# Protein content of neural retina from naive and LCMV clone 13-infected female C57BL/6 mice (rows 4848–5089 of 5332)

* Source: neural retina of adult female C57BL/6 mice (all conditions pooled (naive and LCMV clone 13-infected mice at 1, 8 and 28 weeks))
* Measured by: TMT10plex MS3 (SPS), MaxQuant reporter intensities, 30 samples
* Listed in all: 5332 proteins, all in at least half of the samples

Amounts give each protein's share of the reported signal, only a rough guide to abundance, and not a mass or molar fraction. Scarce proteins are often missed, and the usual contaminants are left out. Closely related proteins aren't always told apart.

* Pus7 – Pseudouridylate synthase 7 homolog; 2.4 ppm, detected in 20 of 30
* Gpr89 – Golgi pH regulator; 2.4 ppm, detected in 20 of 30
* Rufy2 – RUN and FYVE domain-containing protein 2; 2.4 ppm
* Alg9 – Alpha-1,2-mannosyltransferase ALG9; 2.4 ppm, detected in 20 of 30
* Ccdc92 – Coiled-coil domain-containing protein 92; 2.4 ppm, detected in 20 of 30
* Ess2 – Splicing factor ESS-2 homolog; 2.4 ppm
* Atxn1 – Ataxin-1; 2.4 ppm, detected in 20 of 30
* Kdm5b – Lysine-specific demethylase 5B; 2.4 ppm, detected in 20 of 30
* Mcrs1 – Microspherule protein 1; 2.4 ppm, detected in 20 of 30
* Nlk – Serine/threonine-protein kinase NLK; 2.4 ppm, detected in 20 of 30
* Zeb2 – Zinc finger E-box-binding homeobox 2; 2.4 ppm
* Acsl5 – Long-chain-fatty-acid--CoA ligase 5; 2.4 ppm, detected in 20 of 30
* Slc2a13 – Proton myo-inositol cotransporter; 2.4 ppm
* Clcn7 – H(+)/Cl(-) exchange transporter 7; 2.4 ppm, detected in 20 of 30
* Lhfpl4 – LHFPL tetraspan subfamily member 4 protein; 2.4 ppm, detected in 20 of 30
* Polg2 – DNA polymerase subunit gamma-2; 2.4 ppm, detected in 20 of 30
* Sema4a – Semaphorin-4A; 2.4 ppm, detected in 20 of 30
* Ppan – Suppressor of SWI4 1 homolog; 2.4 ppm, detected in 20 of 30
* F11r – Junctional adhesion molecule A; 2.4 ppm
* Rrm2b – Ribonucleoside-diphosphate reductase subunit M2 B; 2.4 ppm, detected in 20 of 30
* Lgmn – Legumain; 2.3 ppm
* Smyd3 – Histone-lysine N-methyltransferase SMYD3; 2.3 ppm, detected in 20 of 30
* Dennd4c – DENN domain-containing protein 4C; 2.3 ppm, detected in 20 of 30
* Trmu – Mitochondrial tRNA-specific 2-thiouridylase 1; 2.3 ppm, detected in 20 of 30
* Smn1 – Survival motor neuron protein; 2.3 ppm
* Cxxc5 – CXXC-type zinc finger protein 5; 2.3 ppm
* Zng1 – Zinc-regulated GTPase metalloprotein activator 1; 2.3 ppm, detected in 20 of 30
* Atf2/Atf7 – Cyclic AMP-dependent transcription factor ATF-2; 2.3 ppm, detected in 20 of 30
* Abhd17b – Alpha/beta hydrolase domain-containing protein 17B; 2.3 ppm
* Spice1 – Spindle and centriole-associated protein 1; 2.3 ppm, detected in 20 of 30
* Ptpn6 – Tyrosine-protein phosphatase non-receptor type 6; 2.3 ppm, detected in 20 of 30
* Enpp4 – Bis(5'-adenosyl)-triphosphatase enpp4; 2.3 ppm, detected in 20 of 30
* Pelp1 – Proline-, glutamic acid- and leucine-rich protein 1; 2.3 ppm
* Fabp12 – Fatty acid-binding protein 12; 2.3 ppm, detected in 28 of 30
* Keap1 – Kelch-like ECH-associated protein 1; 2.3 ppm
* Lhfpl3 – LHFPL tetraspan subfamily member 3 protein; 2.3 ppm, detected in 20 of 30
* Nlgn1 – Neuroligin-1; 2.3 ppm
* Mcmbp – Mini-chromosome maintenance complex-binding protein; 2.3 ppm, detected in 20 of 30
* Grm8 – Metabotropic glutamate receptor 8; 2.3 ppm
* Sqor – Sulfide:quinone oxidoreductase, mitochondrial; 2.3 ppm, detected in 20 of 30
* Cpne4 – Copine-4; 2.3 ppm, detected in 20 of 30
* Nrxn1 – Neurexin-1; 2.3 ppm
* Rbm15b – Putative RNA-binding protein 15B; 2.3 ppm, detected in 26 of 30
* Eif2ak2 – Interferon-induced, double-stranded RNA-activated protein kinase; 2.3 ppm, detected in 20 of 30
* Tmem63c – Osmosensitive cation channel TMEM63C; 2.3 ppm
* Tulp3 – Tubby-related protein 3; 2.3 ppm, detected in 20 of 30
* Fbxl16 – F-box/LRR-repeat protein 16; 2.3 ppm
* Rasa2 – Ras GTPase-activating protein 2; 2.3 ppm, detected in 23 of 30
* Serpinb5 – Serpin B5; 2.3 ppm, detected in 19 of 30
* Pdpr – Pyruvate dehydrogenase phosphatase regulatory subunit, mitochondrial; 2.3 ppm
* Zfyve19 – Abscission/NoCut checkpoint regulator; 2.3 ppm, detected in 27 of 30
* Hspbp1 – Hsp70-binding protein 1; 2.2 ppm
* Bysl – Bystin; 2.2 ppm
* Dcp1a – mRNA-decapping enzyme 1A; 2.2 ppm
* Ercc2 – General transcription and DNA repair factor IIH helicase subunit XPD; 2.2 ppm
* Paox – Peroxisomal N(1)-acetyl-spermine/spermidine oxidase; 2.2 ppm, detected in 20 of 30
* Zc3h3 – Zinc finger CCCH domain-containing protein 3; 2.2 ppm
* Magt1 – Dolichyl-diphosphooligosaccharide--protein glycosyltransferase subunit MAGT1; 2.2 ppm, detected in 20 of 30
* Tspyl4 – Testis-specific Y-encoded-like protein 4; 2.2 ppm, detected in 20 of 30
* Ccdc134 – Coiled-coil domain-containing protein 134; 2.2 ppm, detected in 20 of 30
* Selenoi – Ethanolaminephosphotransferase 1; 2.2 ppm, detected in 20 of 30
* Dffb – DNA fragmentation factor subunit beta; 2.2 ppm, detected in 20 of 30
* Snap29 – Synaptosomal-associated protein 29; 2.2 ppm, detected in 20 of 30
* Fdft1 – Squalene synthase; 2.2 ppm, detected in 20 of 30
* Cbl – E3 ubiquitin-protein ligase CBL; 2.2 ppm, detected in 20 of 30
* Utp6 – U3 small nucleolar RNA-associated protein 6 homolog; 2.2 ppm, detected in 20 of 30
* Parvb – Beta-parvin; 2.2 ppm, detected in 18 of 30
* Ppp1r1b – Protein phosphatase 1 regulatory subunit 1B; 2.2 ppm, detected in 26 of 30
* Grtp1 – Growth hormone-regulated TBC protein 1; 2.2 ppm, detected in 20 of 30
* Coq5 – 2-methoxy-6-polyprenyl-1,4-benzoquinol methylase, mitochondrial; 2.2 ppm
* Rrp12 – RRP12-like protein; 2.2 ppm, detected in 27 of 30
* Dnajc28 – DnaJ homolog subfamily C member 28; 2.2 ppm, detected in 20 of 30
* Serpinb1a – Leukocyte elastase inhibitor A; 2.2 ppm, detected in 20 of 30
* Fgf13 – Fibroblast growth factor 13; 2.2 ppm
* Prex2 – Phosphatidylinositol 3,4,5-trisphosphate-dependent Rac exchanger 2 protein; 2.2 ppm, detected in 20 of 30
* Pde1c – Dual specificity calcium/calmodulin-dependent 3',5'-cyclic nucleotide phosphodiesterase 1C; 2.2 ppm, detected in 29 of 30
* Larp4 – La-related protein 4; 2.2 ppm, detected in 20 of 30
* Rgs20 – Regulator of G-protein signaling 20; 2.2 ppm
* Grwd1 – Glutamate-rich WD repeat-containing protein 1; 2.2 ppm, detected in 20 of 30
* Dip2a – Disco-interacting protein 2 homolog A; 2.2 ppm
* Alg14 – UDP-N-acetylglucosamine transferase subunit ALG14; 2.2 ppm, detected in 20 of 30
* Sh3gl3 – Endophilin-A3; 2.1 ppm, detected in 20 of 30
* Znf622 – Cytoplasmic 60S subunit biogenesis factor ZNF622; 2.1 ppm, detected in 20 of 30
* Cox7a2l – Cytochrome c oxidase subunit 7A2-like, mitochondrial; 2.1 ppm, detected in 24 of 30
* Hap1 – Huntingtin-associated protein 1; 2.1 ppm
* Plp1 – Myelin proteolipid protein; 2.1 ppm, detected in 19 of 30
* Slc25a44 – Solute carrier family 25 member 44; 2.1 ppm
* Card19 – Caspase recruitment domain-containing protein 19; 2.1 ppm, detected in 20 of 30
* Dusp28 – Dual specificity phosphatase 28; 2.1 ppm, detected in 20 of 30
* Rpp38 – Ribonuclease P protein subunit p38; 2.1 ppm, detected in 21 of 30
* Bckdha – 2-oxoisovalerate dehydrogenase subunit alpha, mitochondrial; 2.1 ppm, detected in 20 of 30
* Use1 – Vesicle transport protein USE1; 2.1 ppm, detected in 20 of 30
* Tnik – Traf2 and NCK-interacting protein kinase; 2.1 ppm, detected in 20 of 30
* Psmd10 – 26S proteasome non-ATPase regulatory subunit 10; 2.1 ppm, detected in 20 of 30
* Qsox2 – Sulfhydryl oxidase 2; 2.1 ppm, detected in 20 of 30
* Gcc1 – GRIP and coiled-coil domain-containing protein 1; 2.1 ppm, detected in 20 of 30
* Nde1 – Nuclear distribution protein nudE homolog 1; 2.1 ppm, detected in 20 of 30
* Gca – Grancalcin; 2.1 ppm, detected in 20 of 30
* Inmt – Indolethylamine N-methyltransferase; 2.1 ppm, detected in 20 of 30
* Rxrb – Retinoic acid receptor RXR-beta; 2.1 ppm, detected in 20 of 30
* Ppil3 – Peptidyl-prolyl cis-trans isomerase-like 3; 2.1 ppm
* Timm8a1/Timm8a2 – Mitochondrial import inner membrane translocase subunit Tim8 A; 2.1 ppm
* Ctu2 – Cytoplasmic tRNA 2-thiolation protein 2; 2.1 ppm, detected in 20 of 30
* Fkbp9 – Peptidyl-prolyl cis-trans isomerase FKBP9; 2.1 ppm, detected in 20 of 30
* Gatb – Glutamyl-tRNA(Gln) amidotransferase subunit B, mitochondrial; 2.1 ppm, detected in 20 of 30
* Dgcr8 – Microprocessor complex subunit DGCR8; 2.1 ppm, detected in 20 of 30
* Grin1 – Glutamate receptor ionotropic, NMDA 1; 2.1 ppm, detected in 20 of 30
* Dhps – Deoxyhypusine synthase; 2.1 ppm, detected in 20 of 30
* Bnip3l – BCL2/adenovirus E1B 19 kDa protein-interacting protein 3-like; 2.1 ppm, detected in 20 of 30
* Nxt2 – NTF2-related export protein 2; 2.1 ppm, detected in 20 of 30
* Ttc21b – Tetratricopeptide repeat protein 21B; 2.1 ppm
* Taf2 – Transcription initiation factor TFIID subunit 2; 2.1 ppm
* Commd1 – COMM domain-containing protein 1; 2.1 ppm
* Abcg1 – ATP-binding cassette sub-family G member 1; 2 ppm, detected in 20 of 30
* Tsc1 – Hamartin; 2 ppm, detected in 20 of 30
* Znf687 – Zinc finger protein 687; 2 ppm, detected in 20 of 30
* Commd5 – COMM domain-containing protein 5; 2 ppm, detected in 20 of 30
* Wasf2 – Actin-binding protein WASF2; 2 ppm, detected in 20 of 30
* Thtpa – Thiamine-triphosphatase; 2 ppm, detected in 28 of 30
* Tsc2 – Tuberin; 2 ppm, detected in 20 of 30
* Wdr20 – WD repeat-containing protein 20; 2 ppm, detected in 25 of 30
* Sult4a1 – Sulfotransferase 4A1; 2 ppm, detected in 21 of 30
* Dzank1 – Double zinc ribbon and ankyrin repeat-containing protein 1; 2 ppm, detected in 20 of 30
* Pagr1a – PAXIP1-associated glutamate-rich protein 1A; 2 ppm
* Mfn1 – Mitofusin-1; 2 ppm, detected in 20 of 30
* Clptm1l – Lipid scramblase CLPTM1L; 2 ppm, detected in 28 of 30
* Tmem38b – Trimeric intracellular cation channel type B; 2 ppm, detected in 20 of 30
* Cbx4 – E3 SUMO-protein ligase CBX4; 2 ppm, detected in 20 of 30
* Fam171b – Protein FAM171B; 2 ppm
* Arl14ep – ARL14 effector protein; 2 ppm, detected in 20 of 30
* Tigd2 – Tigger transposable element-derived protein 2; 2 ppm
* Gatad1 – GATA zinc finger domain-containing protein 1; 2 ppm
* Mfrp – Membrane frizzled-related protein; 2 ppm
* Serpinf2 – Alpha-2-antiplasmin; 2 ppm, detected in 20 of 30
* Ntmt1 – N-terminal Xaa-Pro-Lys N-methyltransferase 1; 2 ppm, detected in 29 of 30
* Pus1 – Pseudouridylate synthase 1 homolog; 2 ppm
* Nphp1 – Nephrocystin-1; 2 ppm, detected in 20 of 30
* D3Ertd751e – UPF0462 protein C4orf33 homolog; 1.9 ppm, detected in 20 of 30
* Reck – Reversion-inducing cysteine-rich protein with Kazal motifs; 1.9 ppm, detected in 20 of 30
* Plcg1 – 1-phosphatidylinositol 4,5-bisphosphate phosphodiesterase gamma-1; 1.9 ppm, detected in 20 of 30
* Rere – Arginine-glutamic acid dipeptide repeats protein; 1.9 ppm, detected in 20 of 30
* B3gat3 – Galactosylgalactosylxylosylprotein 3-beta-glucuronosyltransferase 3; 1.9 ppm, detected in 20 of 30
* Mab21l2 – Protein mab-21-like 2; 1.9 ppm, detected in 20 of 30
* Caap1 – Caspase activity and apoptosis inhibitor 1; 1.9 ppm
* Msl1 – Male-specific lethal 1 homolog; 1.9 ppm
* Lmtk2 – Serine/threonine-protein kinase LMTK2; 1.9 ppm, detected in 20 of 30
* B4gat1 – Beta-1,4-glucuronyltransferase 1; 1.9 ppm, detected in 20 of 30
* Cyp46a1 – Cholesterol 24-hydroxylase; 1.9 ppm, detected in 20 of 30
* Rtn4rl1 – Reticulon-4 receptor-like 1; 1.9 ppm, detected in 20 of 30
* Abca6 – ATP-binding cassette sub-family A member 6; 1.9 ppm
* Nmnat1 – Nicotinamide/nicotinic acid mononucleotide adenylyltransferase 1; 1.9 ppm
* Osbpl11 – Oxysterol-binding protein-related protein 11; 1.9 ppm, detected in 20 of 30
* Ano8 – Anoctamin-8; 1.9 ppm
* Chd9 – Chromodomain-helicase-DNA-binding protein 9; 1.9 ppm
* Slc4a4 – Electrogenic sodium bicarbonate cotransporter 1; 1.8 ppm, detected in 20 of 30
* Luzp1 – Leucine zipper protein 1; 1.8 ppm
* Cic – Protein capicua homolog; 1.8 ppm
* Exoc6 – Exocyst complex component 6; 1.8 ppm, detected in 20 of 30
* Ferry3 – FERRY endosomal RAB5 effector complex subunit 3; 1.8 ppm, detected in 29 of 30
* Taf8 – Transcription initiation factor TFIID subunit 8; 1.8 ppm, detected in 20 of 30
* Tsen34 – tRNA-splicing endonuclease subunit Sen34; 1.8 ppm, detected in 29 of 30
* Ift27 – Intraflagellar transport protein 27 homolog; 1.8 ppm, detected in 20 of 30
* Jcad – Junctional cadherin 5-associated protein; 1.8 ppm, detected in 20 of 30
* Sec61a2 – Protein transport protein Sec61 subunit alpha isoform 2; 1.8 ppm, detected in 20 of 30
* Atp2a3 – Sarcoplasmic/endoplasmic reticulum calcium ATPase 3; 1.8 ppm, detected in 20 of 30
* Cnot2 – CCR4-NOT transcription complex subunit 2; 1.8 ppm, detected in 29 of 30
* Cnnm1 – Metal transporter CNNM1; 1.8 ppm, detected in 20 of 30
* Rab33a – Ras-related protein Rab-33A; 1.8 ppm, detected in 20 of 30
* Palld – Palladin; 1.8 ppm, detected in 20 of 30
* Smpd3 – Sphingomyelin phosphodiesterase 3; 1.8 ppm
* Ubr7 – Putative E3 ubiquitin-protein ligase UBR7; 1.8 ppm, detected in 20 of 30
* Shpk – Sedoheptulokinase; 1.8 ppm, detected in 20 of 30
* Epha5/Epha3 – Ephrin type-A receptor 5; 1.8 ppm, detected in 20 of 30
* Guf1 – Translation factor Guf1, mitochondrial; 1.8 ppm
* Ints11 – Integrator complex subunit 11; 1.8 ppm, detected in 20 of 30
* Otud4 – OTU domain-containing protein 4; 1.8 ppm, detected in 20 of 30
* Gdap2 – Ganglioside-induced differentiation-associated protein 2; 1.8 ppm
* Plxna4 – Plexin-A4; 1.8 ppm, detected in 20 of 30
* Rfc4 – Replication factor C subunit 4; 1.8 ppm, detected in 20 of 30
* Rbpms – RNA-binding protein with multiple splicing; 1.8 ppm
* Q8BGC1 – UPF0489 protein C5orf22 homolog; 1.8 ppm, detected in 20 of 30
* Papln – Papilin; 1.8 ppm
* Hs1bp3 – HCLS1-binding protein 3; 1.8 ppm
* Yap1 – Transcriptional coactivator YAP1; 1.7 ppm, detected in 20 of 30
* Synpo2 – Synaptopodin-2; 1.7 ppm, detected in 20 of 30
* Kdm4b – Lysine-specific demethylase 4B; 1.7 ppm, detected in 20 of 30
* Slc25a19 – Mitochondrial thiamine pyrophosphate carrier; 1.7 ppm, detected in 20 of 30
* Smg7 – Nonsense-mediated mRNA decay factor SMG7; 1.7 ppm
* Uri1 – Unconventional prefoldin RPB5 interactor; 1.7 ppm
* Serac1 – Protein SERAC1; 1.7 ppm, detected in 20 of 30
* Myo7a – Unconventional myosin-VIIa; 1.7 ppm, detected in 20 of 30
* Tcp11l2 – T-complex protein 11-like protein 2; 1.7 ppm, detected in 20 of 30
* Q5EBG8 – Uncharacterized protein C1orf50 homolog; 1.7 ppm, detected in 20 of 30
* Gga3/Gga2 – ADP-ribosylation factor-binding protein GGA3; 1.7 ppm, detected in 29 of 30
* Top3b – DNA topoisomerase 3-beta-1; 1.7 ppm, detected in 20 of 30
* Chmp7 – Charged multivesicular body protein 7; 1.7 ppm, detected in 20 of 30
* Ube2b – Ubiquitin-conjugating enzyme E2 B; 1.7 ppm, detected in 20 of 30
* Flrt3 – Leucine-rich repeat transmembrane protein FLRT3; 1.7 ppm, detected in 20 of 30
* Fam193a – Protein FAM193A; 1.7 ppm, detected in 20 of 30
* Lrtm2 – Leucine-rich repeat and transmembrane domain-containing protein 2; 1.6 ppm, detected in 20 of 30
* Letm2 – LETM1 domain-containing protein LETM2, mitochondrial; 1.6 ppm, detected in 20 of 30
* S100a10 – Protein S100-A10; 1.6 ppm, detected in 20 of 30
* Xdh – Xanthine dehydrogenase/oxidase; 1.6 ppm, detected in 20 of 30
* Slc17a8 – Vesicular glutamate transporter 3; 1.6 ppm, detected in 22 of 30
* Kat6a – Histone acetyltransferase KAT6A; 1.6 ppm, detected in 20 of 30
* Mrpl23 – Large ribosomal subunit protein uL23m; 1.6 ppm, detected in 28 of 30
* Rtn4rl2 – Reticulon-4 receptor-like 2; 1.6 ppm, detected in 20 of 30
* Slc22a23 – Solute carrier family 22 member 23; 1.6 ppm, detected in 20 of 30
* Megf9 – Multiple epidermal growth factor-like domains protein 9; 1.6 ppm, detected in 20 of 30
* Pex3 – Peroxisomal biogenesis factor 3; 1.6 ppm, detected in 20 of 30
* Plin4 – Perilipin-4; 1.6 ppm, detected in 20 of 30
* Med20 – Mediator of RNA polymerase II transcription subunit 20; 1.6 ppm, detected in 20 of 30
* Eif4ebp2 – Eukaryotic translation initiation factor 4E-binding protein 2; 1.6 ppm, detected in 18 of 30
* Ccdc85c – Coiled-coil domain-containing protein 85C; 1.6 ppm, detected in 20 of 30
* Tenm3 – Teneurin-3; 1.6 ppm, detected in 20 of 30
* Cgn – Cingulin; 1.6 ppm
* Slc25a29 – Mitochondrial basic amino acids transporter; 1.6 ppm, detected in 20 of 30
* Pag1 – Phosphoprotein associated with glycosphingolipid-enriched microdomains 1; 1.6 ppm
* Nkrf – NF-kappa-B-repressing factor; 1.6 ppm, detected in 20 of 30
* Gimap4 – GTPase IMAP family member 4; 1.6 ppm, detected in 20 of 30
* Shprh – E3 ubiquitin-protein ligase SHPRH; 1.6 ppm, detected in 20 of 30
* Pabir1 – P2R1A-PPP2R2A-interacting phosphatase regulator 1; 1.6 ppm, detected in 20 of 30
* Bckdk – Branched-chain alpha-ketoacid dehydrogenase kinase; 1.6 ppm, detected in 20 of 30
* Dhx32 – Putative pre-mRNA-splicing factor ATP-dependent RNA helicase DHX32; 1.6 ppm, detected in 20 of 30
* Gprasp2 – G-protein coupled receptor-associated sorting protein 2; 1.6 ppm
* Jpt1 – Jupiter microtubule associated homolog 1; 1.6 ppm, detected in 17 of 30
* Arhgap17 – Rho GTPase-activating protein 17; 1.6 ppm
* Ebf3 – Transcription factor COE3; 1.6 ppm, detected in 20 of 30
* Ngef – Ephexin-1; 1.6 ppm, detected in 20 of 30
* Uaca – Uveal autoantigen with coiled-coil domains and ankyrin repeats; 1.5 ppm, detected in 20 of 30
* Xylb – Xylulose kinase; 1.5 ppm, detected in 20 of 30
* Gmpr – GMP reductase 1; 1.5 ppm, detected in 20 of 30
* Rmnd5a – E3 ubiquitin-protein ligase RMND5A; 1.5 ppm, detected in 20 of 30
* Phkb – Phosphorylase b kinase regulatory subunit beta; 1.5 ppm, detected in 20 of 30
* Ppm1d – Protein phosphatase 1D; 1.5 ppm, detected in 20 of 30
* Antkmt – Adenine nucleotide translocase lysine N-methyltransferase; 1.5 ppm
* Znf771 – Zinc finger protein 771; 1.5 ppm, detected in 20 of 30
* Derl1 – Derlin-1; 1.5 ppm, detected in 20 of 30
* Gorasp1 – Golgi reassembly-stacking protein 1; 1.5 ppm, detected in 20 of 30
* Fgd4 – FYVE, RhoGEF and PH domain-containing protein 4; 1.5 ppm
* Ehmt1 – Histone-lysine N-methyltransferase EHMT1; 1.5 ppm, detected in 28 of 30
* Srpk1 – SRSF protein kinase 1; 1.5 ppm, detected in 20 of 30